== Os08g0503200, glycerophosphodiester phosphodiesterase in Oryza sativa ==

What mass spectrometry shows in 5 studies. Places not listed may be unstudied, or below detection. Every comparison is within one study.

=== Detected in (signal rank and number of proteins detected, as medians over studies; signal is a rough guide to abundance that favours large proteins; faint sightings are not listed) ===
leaf; rank 640 of 7500 (3 studies, 300 to 1500)
seedling; rank 640 of 4200 (1 study)
seed; rank 1800 of 6000 (1 study)

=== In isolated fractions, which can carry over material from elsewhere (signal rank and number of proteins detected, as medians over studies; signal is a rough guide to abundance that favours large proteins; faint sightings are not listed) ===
shoot, extracellular vesicles; rank 160 of 3900 (1 study)
shoot, extracellular vesicles (Oryza sativa with Rhizoctonia solani); rank 210 of 3300 (1 study)

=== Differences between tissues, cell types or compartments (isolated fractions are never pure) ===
seed vs leaf, in Oryza sativa: 3× lower (n=3)